LOC100519675, Large ribosomal subunit protein eL33, Sus scrofa [A0A4X1TPT1]

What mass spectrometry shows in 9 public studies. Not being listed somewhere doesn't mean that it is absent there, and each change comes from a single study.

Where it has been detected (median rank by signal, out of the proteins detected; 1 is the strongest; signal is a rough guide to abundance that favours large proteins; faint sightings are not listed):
• pancreas: #420 of 6000 (1 study)
• lung: #210 of 920 (1 study)
• caudate nucleus: #730 of 5100 (1 study)
• IPEC-J2 cells (Sus scrofa with Salmonella enterica): #600 of 2100 (1 study)
• pituitary gland: #1100 of 6400 (1 study)
• IPEC-J2 cells: #850 of 2000 (1 study)
• skeletal muscle: #1400 of 3000 (1 study)
• anterior pituitary cells: #2100 of 6400 (1 study)
• granulosa cells: #1800 of 3100 (1 study)
• heart left ventricle: #2200 of 3500 (1 study)